# RAB5B (Ras-related protein Rab-5B) in Gallus gallus

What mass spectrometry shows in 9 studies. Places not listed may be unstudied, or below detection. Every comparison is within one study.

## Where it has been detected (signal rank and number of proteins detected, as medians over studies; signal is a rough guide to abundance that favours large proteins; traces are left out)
* midbrain — no. 1000 of 5800 (1 study)
* DF-1 cells (Gallus gallus with Infectious bursal disease virus) — no. 1100 of 2900 (1 study)
* DF-1 cells — no. 1100 of 2800 (1 study)
* embryonic fibroblasts — no. 1000 of 2300 (1 study)
* breast muscle — no. 790 of 1300 (1 study)
* bursa of Fabricius (Gallus gallus with Reticuloendotheliosis virus) — no. 1900 of 5600 (1 study)
* brain — no. 2100 of 6300 (1 study)
* DT40 cells — no. 2100 of 5100 (2 studies, 1600 to 2700)
* liver — no. 2200 of 5300 (1 study)